## GTP:AMP phosphotransferase AK3, mitochondrial (AK3) in Bos taurus

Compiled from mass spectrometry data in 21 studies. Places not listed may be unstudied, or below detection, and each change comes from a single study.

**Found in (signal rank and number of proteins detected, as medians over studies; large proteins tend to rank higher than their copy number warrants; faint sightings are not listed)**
- kidney — no. 260 of 5200 (1 study)
- 4-6 cell embryo — no. 180 of 1600 (1 study)
- MDBK cells (Bos taurus with Caprine alphaherpesvirus 1) — no. 320 of 3100 (1 study)
- MDBK cells — no. 340 of 3100 (1 study)
- embryo — no. 260 of 1700 (1 study)
- 8-12 cell embryo — no. 320 of 1600 (1 study)
- sperm — no. 350 of 1700 (3 studies, 290 to 440)
- soft palate epithelial cells (Bos taurus with Foot-and-mouth disease virus) — no. 440 of 2400 (1 study)
- anterior pituitary — no. 700 of 3800 (1 study)
- testis — no. 760 of 4400 (1 study)
- granulosa cells — no. 750 of 4100 (1 study)
- myoblasts — no. 840 of 4800 (1 study)
- oocytes — no. 360 of 840 (1 study)
- blastocyst — no. 620 of 2200 (2 studies, 370 to 870)
- arcuate nucleus — no. 880 of 4300 (1 study)
- endometrial epithelial cells — no. 570 of 1700 (1 study)
- rumen epithelium — no. 1200 of 3000 (1 study)
- submandibular gland — no. 1300 of 3100 (1 study)
- milk somatic cells — no. 1000 of 1500 (1 study)

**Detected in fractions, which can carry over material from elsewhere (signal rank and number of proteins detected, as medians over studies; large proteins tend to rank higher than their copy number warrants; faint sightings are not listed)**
- heart, mitochondria — no. 170 of 3500 (1 study)

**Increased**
- pregnancy month 1-2 vs estrous cycle day 8-12 [corpus luteum of German Fleckvieh dairy cows]: 2.4x (n=8)
- pregnancy month >7 vs month 1-2 [corpus luteum of German Fleckvieh dairy cows]: 3.1x (n=8)
- conventional differentiation medium vs undifferentiated myoblasts in myoblast medium [primary bovine myoblast lines derived from skeletal muscle and expanded in culture]: 1.5x (n=2)